## Mus musculus Ment (Protein MENT) [Q569E4]

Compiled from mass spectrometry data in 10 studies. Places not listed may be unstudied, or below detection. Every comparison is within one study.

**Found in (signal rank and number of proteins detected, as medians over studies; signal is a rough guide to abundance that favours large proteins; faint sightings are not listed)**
- sperm [rank 79 of 4200 (3 studies, 19 to 190)]
- testis [rank 980 of 4700 (4 studies, 110 to 3500)]
- round spermatids [rank 1600 of 6100 (2 studies, 1500 to 1700)]

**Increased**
- round spermatids vs late diplotene spermatocytes, in sorted male germ cells from mouse testis: 30-fold (n=3)
- early diplotene vs late pachytene spermatocytes, in sorted male germ cells from mouse testis: 2.6-fold (n=3)

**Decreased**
- Tmem232 knockout vs wild type, in sperm from the cauda epididymis of 8-week-old male mice: 2.8-fold (n=3)